# Probable two-component response regulator (PA4396) in Pseudomonas aeruginosa

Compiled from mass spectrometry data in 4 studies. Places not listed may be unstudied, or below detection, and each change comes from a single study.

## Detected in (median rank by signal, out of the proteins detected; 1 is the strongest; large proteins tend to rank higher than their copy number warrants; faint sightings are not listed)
cultured cells (Pseudomonas aeruginosa with Pseudomonas phage WCHPA-P1)  #2100 of 3400 (1 study)
cultured cells  #2000 of 3300 (1 study)
cultured cells (Pseudomonas aeruginosa with Pseudomonas phage phiKZ)  #2100 of 3300 (1 study)

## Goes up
Pseudomonas aeruginosa cultured in LB medium to early stationary phase | oxaborole-resistant mutant 5 vs wild type | quantified only in Mutant 5 (n=4)
Pseudomonas aeruginosa cultured in LB medium to early stationary phase | oxaborole-resistant mutant 7 vs wild type | quantified only in Mutant 7 (n=4)
Pseudomonas aeruginosa cultured in LB medium to early stationary phase | oxaborole-resistant mutant 10 vs wild type | quantified only in Mutant 10 (n=4)
Pseudomonas aeruginosa cultured in LB medium to early stationary phase | oxaborole-resistant mutant 11 vs wild type | quantified only in Mutant 11 (n=4)

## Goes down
Pseudomonas aeruginosa clinical isolate LESB58 grown in cation-adjusted Mueller-Hinton broth | hydrogen peroxide (2 h) vs untreated 2 h control | 2-fold (n=4)